Ppp1r11 – E3 ubiquitin-protein ligase PPP1R11 in Mus musculus

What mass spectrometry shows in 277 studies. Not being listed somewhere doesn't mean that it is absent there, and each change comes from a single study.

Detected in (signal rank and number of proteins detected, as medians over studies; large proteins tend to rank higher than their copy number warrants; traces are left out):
rectus femoris muscle  #220 of 2700 (1 study)
lung adenocarcinoma cells  #580 of 5500 (1 study)
sperm  #570 of 4200 (3 studies, 360 to 1600)
neural stem cells  #610 of 4000 (3 studies, 250 to 4800)
spleen T cells  #630 of 3300 (1 study)
spinal cord stem cell cultures  #1000 of 7700 (1 study)
naive CD8+ T cells  #830 of 4300 (1 study)
round spermatids  #1400 of 6100 (2 studies, 810 to 1900)
cortex  #1400 of 6700 (1 study)
cardiac endothelial cells  #870 of 2100 (1 study)
cortical cultures  #620 of 1100 (1 study)
oocytes and preimplantation embryos  #1100 of 2600 (1 study)
pancreatic cancer cells  #1800 of 7100 (1 study)
IMG microglial cells  #1900 of 7700 (2 studies, 1700 to 2100)
embryonic fibroblasts  #1800 of 6400 (13 studies, middle half 1400 to 3000)
B cells  #1800 of 6000 (1 study)
bEnd.3 cells  #1700 of 5300 (2 studies, 980 to 2500)
BV-2 cells  #1900 of 6100 (4 studies, 360 to 2500)
small cell lung cancer cells  #1800 of 5700 (1 study)
C2C12 myoblasts  #1000 of 1700 (1 study)
CD8+ T cells  #2100 of 6700 (10 studies, middle half 1300 to 2600)
corpus callosum  #1700 of 4500 (1 study)
CD4+ T cells  #2100 of 6600 (8 studies, middle half 1600 to 2700)
cultured microglia  #2200 of 7000 (1 study)
retina  #2000 of 5300 (6 studies, 1300 to 4200)
Paneth cells (Mus musculus with Salmonella enterica)  #1800 of 4600 (1 study)
BMA3.1A7 cells  #2100 of 5500 (1 study)
kidney glomerulus  #2600 of 8800 (1 study)
hematopoietic progenitor cells  #2300 of 6600 (1 study)
blood myeloid cells  #2300 of 6000 (1 study)
GT1-7 cells  #1800 of 3700 (1 study)
testis  #2700 of 8400 (5 studies, 1400 to 6200)
NIH-3T3 cells  #2200 of 4900 (5 studies, 1200 to 4400)
Paneth cells  #2100 of 4600 (1 study)
hippocampal CA pyramidal cell layer  #2000 of 3800 (1 study)
brainstem  #2300 of 5000 (2 studies, 2200 to 2300)
spinal cord macrophages  #3000 of 8400 (1 study)
mIMCD-3 cells  #2300 of 5100 (2 studies)
bone marrow inflammatory monocytes  #2700 of 6700 (1 study)
calvarial osteoblasts  #2300 of 4800 (1 study)
NCU10K cells  #2000 of 3600 (1 study)
Hepa 1-6 cells  #2600 of 6100 (2 studies, 1300 to 3900)
podocytes  #2900 of 7400 (1 study)
immortalized bone marrow-derived macrophages  #2300 of 4800 (4 studies, 1400 to 2900)
induced regulatory T cells  #2100 of 3800 (1 study)
large intestine  #2900 of 7300 (1 study)
dentate gyrus granule cell layer  #2100 of 3700 (1 study)
hippocampus  #2500 of 5300 (18 studies, middle half 1600 to 3200)
naive CD4+ T cells  #1900 of 3100 (1 study)
cerebral cortex  #2800 of 6300 (9 studies, middle half 1600 to 3200)
spleen  #3100 of 7800 (6 studies, 980 to 4800)
striatum  #2500 of 5100 (4 studies, 1100 to 4100)
cortico-hippocampal neurons  #2200 of 3800 (1 study)
intestine  #3200 of 7800 (2 studies, 3000 to 3300)
femur  #2800 of 6200 (1 study)
cerebellum  #2000 of 3100 (4 studies, 1400 to 3600)
T cells  #2800 of 5700 (2 studies, 2500 to 3000)
colon  #3600 of 9400 (2 studies, 1300 to 5900)
brain  #2900 of 6000 (24 studies, middle half 1900 to 3800)
peritoneal exudate cells  #2600 of 4700 (1 study)
lineage-negative bone marrow cells  #2400 of 4000 (1 study)
heart left ventricle  #2400 of 4200 (1 study)
Ba/F3 cells  #2800 of 5300 (2 studies, 2200 to 3400)
right ventricle  #2800 of 5100 (1 study)
bone marrow-derived macrophages  #2900 of 5600 (2 studies, 2100 to 3700)
cancer-associated fibroblasts  #2900 of 5500 (1 study)
oocytes  #2400 of 3900 (3 studies, 2400 to 3400)
spleen B cells  #3000 of 5900 (2 studies, 2800 to 3200)
skeletal muscle  #2400 of 3700 (5 studies, 2100 to 3300)
pancreas  #3400 of 7400 (2 studies, 2600 to 4200)
embryonic stem cells  #3000 of 5700 (6 studies, 640 to 4400)
microglia  #3300 of 7000 (5 studies, 1500 to 3400)
lung  #3200 of 6600 (10 studies, middle half 3000 to 4500)
posterior presomitic mesoderm  #3400 of 7400 (1 study)
dorsal root ganglion  #3800 of 8800 (2 studies, 3300 to 4200)
pelvis  #3100 of 6100 (1 study)
anterior presomitic mesoderm  #3500 of 7500 (1 study)
bone marrow neutrophils  #2400 of 3400 (1 study)
liver  #3200 of 6300 (18 studies, middle half 2800 to 3900)
reprogrammed hepatocytes  #2500 of 3800 (1 study)
small intestine  #3000 of 5200 (1 study)
thoracic aorta  #3700 of 7900 (1 study)
right atrium  #3100 of 5500 (1 study)
hypothalamus  #3400 of 6600 (4 studies, 1900 to 4500)
glomerular endothelial cells  #2600 of 4000 (1 study)
left atrium  #3100 of 5500 (1 study)
LLC cells  #3100 of 5500 (1 study)
stomach  #3700 of 7700 (3 studies, 3600 to 4600)
B16 cells  #3200 of 5600 (1 study)
neural progenitor cells  #3400 of 6300 (1 study)
MutuDC cells  #3400 of 6400 (1 study)
late 2-cell embryo  #3100 of 5200 (2 studies)
brain endothelial cells  #3200 of 5500 (1 study)
thymus  #3300 of 5800 (2 studies, 1400 to 5200)
ovary  #3600 of 6900 (2 studies, 3200 to 4000)
J774A.1 cells  #3300 of 5900 (1 study)
E0771 cells  #3400 of 6000 (1 study)
RAW264.7 cells  #3200 of 5300 (3 studies, 2600 to 3200)
embryonic cerebral cortex  #3400 of 6200 (2 studies, 2000 to 4900)
forearm bone  #3500 of 6400 (1 study)
sciatic nerve  #3600 of 6700 (4 studies, 2200 to 4600)
pancreatic islets  #3700 of 7000 (2 studies, 3600 to 3800)
blastocyst  #2800 of 4200 (1 study)
marginal zone B cells  #3100 of 4900 (1 study)
splenic marginal zone B cells  #3100 of 4900 (1 study)
MII oocytes  #3200 of 5200 (2 studies, 3200 to 3300)
Th2 cells  #3800 of 7200 (2 studies, 2800 to 4800)
muscle stem cells  #3700 of 6900 (1 study)
somites  #3900 of 7500 (1 study)
mast cells  #3600 of 6600 (1 study)
subcutaneous white adipose tissue  #3600 of 6100 (1 study)
heart  #3200 of 4800 (12 studies, middle half 2300 to 3500)
gonadal adipose tissue  #3700 of 6400 (1 study)
MIN6 cells  #3400 of 5600 (2 studies, 1400 to 5400)
glomerulus  #4000 of 7400 (2 studies, 2500 to 5500)
cytotoxic T cells  #3900 of 6800 (2 studies, 3200 to 4500)
iKras PDAC cells  #3400 of 5100 (1 study)
peritoneal mast cells  #3200 of 4700 (1 study)
neuroblastoma tumor  #4300 of 8200 (2 studies, 1700 to 6900)
liver sinusoidal endothelial cells  #3800 of 6500 (1 study)
intestinal epithelial cells  #4000 of 7300 (1 study)
late 1-cell embryo  #3500 of 5200 (2 studies, 3400 to 3500)
cortical neurons  #4100 of 7300 (2 studies, 3600 to 4600)
glomeruli  #4800 of 9700 (1 study)
pericytes  #3400 of 5000 (1 study)
ML-1 cells  #4100 of 7000 (1 study)
nucleus accumbens  #3600 of 5400 (1 study)
γδT17 cells  #3800 of 6100 (1 study)
blood progenitor cells  #4500 of 8300 (1 study)
spermatocytes  #4100 of 7000 (1 study)
brown adipose tissue  #4500 of 7900 (1 study)
kidney  #4300 of 7300 (4 studies, 2600 to 4800)
kidney tubules  #4200 of 6600 (1 study)
activated B cells  #4700 of 7800 (2 studies, 4300 to 5200)
thalamus  #5100 of 8800 (1 study)
lung fibroblasts  #4600 of 7100 (1 study)
visceral adipose tissue  #5300 of 8700 (1 study)
fibroblasts  #5100 of 7900 (1 study)
subcutaneous adipose tissue  #5800 of 8700 (1 study)
primary neurons  #6200 of 9200 (1 study)

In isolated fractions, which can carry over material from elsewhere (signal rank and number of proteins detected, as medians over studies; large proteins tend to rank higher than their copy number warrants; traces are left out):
hippocampus, cytosol  #2100 of 7800 (1 study)
cerebral cortex, cytosol  #2200 of 8200 (1 study)

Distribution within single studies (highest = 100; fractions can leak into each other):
spleen 100, thymus 61, lung 21
brain 100, heart 48, kidney 48, large intestine 45, down to liver 15
dorsal spinal cord 100, sciatic nerve 67, dorsal root ganglion 51, paw skin 41
fractions of neural stem cells: cytosol 100, whole 42, nucleus 10

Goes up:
4 weeks vs 1 week of age — brain of C57BL/6J mice — 1.9-fold (n=9)
epiblast-like cells (48 h differentiation) vs naive embryonic stem cells, both wild type — epiblast-like cells differentiated for 48 h from mouse J1 embryonic stem cells vs naive mouse J1 embryonic stem cells cultured in 2i/LIF — 1.6-fold (n=3)
heterozygous Chchd10 mutant knock-in vs wild type — heart tissue of mice — 1.5-fold (n=4)
6-AN/Cys@ZIF-8 (24 h) vs untreated — mouse Hepa1-6 hepatoma cells — 1.8-fold (n=4)
IgE and IL-33 vs untreated — cultured primary mouse mast cells — 1.5-fold (n=4)
IL-4 and IL-33 vs untreated — cultured primary mouse mast cells — 1.6-fold (n=4)
valinomycin vs vehicle — mouse NIH-3T3 fibroblasts — 2-fold (n=3)
14-week-old vs 4-week-old females — paw skin (dermis and epidermis) of C57BL/6J mice — 3.3-fold (n=4)
24 h 2D culture of primary hepatocytes vs whole liver — primary hepatocytes isolated from liver of adult male C57BL/6NTac mice and 2D-cultured vs liver of adult male C57BL/6NTac mice — 3.1-fold (n=8)
chronic hypoxia vs standard chow diet (normoxia) — right ventricle of adult mice — 1.6-fold (n=4)
early pachytene vs zygotene spermatocytes — sorted male germ cells from mouse testis — 1.6-fold (n=3)
4 weeks vs 1 week of age — spleen of C57BL/6J mice — 2.2-fold (n=10)

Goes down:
anti-CD40 (40 h) vs naive — B cells purified from lymph nodes of adult C57BL/6 mice — 1.6-fold (n=3)
anti-CD40 + IL-4 (40 h) vs naive — B cells purified from lymph nodes of adult C57BL/6 mice — 2.5-fold (n=3)
anti-IgM (40 h) vs naive — B cells purified from lymph nodes of adult C57BL/6 mice — 2.7-fold (n=3)
anti-IgM + anti-CD40 (40 h) vs naive — B cells purified from lymph nodes of adult C57BL/6 mice — 3.1-fold (n=3); this study has 2 more such comparisons
CYLD-deficient vs wild-type, day 3 of reprogramming — mouse embryonic fibroblasts and early iPSC colonies during reprogramming with Yamanaka factors — 3.8-fold (n=3)
CYLD-deficient vs wild-type, day 4 of reprogramming — mouse embryonic fibroblasts and early iPSC colonies during reprogramming with Yamanaka factors — 5.3-fold (n=3)
day 3 vs day 0 of reprogramming, CYLD-deficient — mouse embryonic fibroblasts and early iPSC colonies during reprogramming with Yamanaka factors — 1.6-fold (n=3)
Clpp knockout vs control, both with non-targeting siRNA — immortalized mouse embryonic fibroblasts — 1.6-fold (n=3)
ethanol vs untreated, in wild-type cells — mouse kidney medullary (KM) cells — quantified only in WT untreated (n=3)
high-fat diet vs normal chow diet — liver of mice — 1.5-fold (n=8)
osmotic stress (sucrose 450 mosm/L, 24 h) vs control medium, both mock transfected — mouse embryonic fibroblast (MEF) cells — 4.3-fold (n=5)
24 h activation with anti-CD3/CD28 vs resting, young mice — naive CD4+ T cells purified from spleens of mice — 1.9-fold (n=3)
valinomycin with oleic acid vs valinomycin alone — mouse NIH-3T3 fibroblasts — 1.5-fold (n=3)
activated (CD11a-positive) vs control (CD11a-negative) CD4+ T cells, in P2rx7 knockout mice — flow-sorted splenic CD4+ T cells from Plasmodium chabaudi-infected mice at day 6 of infection — 1.7-fold (n=3)
R6/2 vs non-carrier, both with astrocyte-targeted ZFP — striatum of mice — quantified only in Astrocyte ZFP wild-type striatum (n=3)

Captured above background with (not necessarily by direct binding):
PP1γ antibody pull-down vs IgG control — anti-PP1γ immunoprecipitation from testis of adult C57BL/6 mice — quantified only in PP1γ IP (n=3)

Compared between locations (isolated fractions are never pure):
dorsal spinal cord vs dorsal root ganglia — Mus musculus — 1.9-fold higher (n=6)
left atrium vs left ventricle — heart tissue of mice — 1.9-fold lower (n=3)
nucleus vs cytosol — mouse neural stem cells — 9.8-fold lower (n=4)
podocytes vs endothelial cells — Mus musculus — 2.4-fold lower (n=5)
thymus vs spleen — Mus musculus — 1.9-fold lower (n=3)

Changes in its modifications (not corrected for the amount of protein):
S78 and/or S79 and/or T80 phosphorylation (Q8K1L5): hepatocyte Lkb1 knockout vs wild type, fasted — liver of adult male fasted mice with inducible hepatocyte-specific Lkb1 deletion or Cre-negative Lkb1 flox littermate controls — 3-fold higher (n=4)
S82 phosphorylation (Q8K1L5): insulin (100 nM, 10 min) vs no insulin, in dexamethasone-treated cells — mouse 3T3-L1 adipocytes differentiated in culture — 1.6-fold lower (n=4)
S82 phosphorylation (Q8K1L5): TNF vs untreated, both insulin-stimulated — mouse 3T3-L1 adipocytes differentiated in culture — 1.7-fold higher (n=4)
S82 phosphorylation (Q8K1L5): 450 mOsm/l medium vs 350 mOsm/l control, both at 37 °C — quiescent primary lung fibroblasts from mice, grown to confluence in culture — 1.3-fold higher (n=2)
S82 phosphorylation (Q8K1L5): day 3 vs day 1 after plating, Erk1 R84H — mouse NIH3T3 cell clones stably expressing human Erk1 — 4.2-fold higher (n=3)
T107 phosphorylation (Q8K1L5): antimycin A vs untreated, both insulin-stimulated — mouse 3T3-L1 adipocytes differentiated in culture — 2.4-fold higher (n=4)
T111 phosphorylation (Q8K1L5): EPO vs untreated, wild-type JAK2 — mouse Ba/F3 pro-B cells expressing JAK2 — 3.4-fold higher (n=4)
T114 phosphorylation (Q8K1L5): JAK2 V617F vs wild-type JAK2, both untreated — mouse Ba/F3 pro-B cells expressing JAK2 — 2.4-fold higher (n=4)
T80 phosphorylation (Q8K1L5): dexamethasone vs untreated, both unstimulated — mouse 3T3-L1 adipocytes differentiated in culture — 2.3-fold higher (n=4)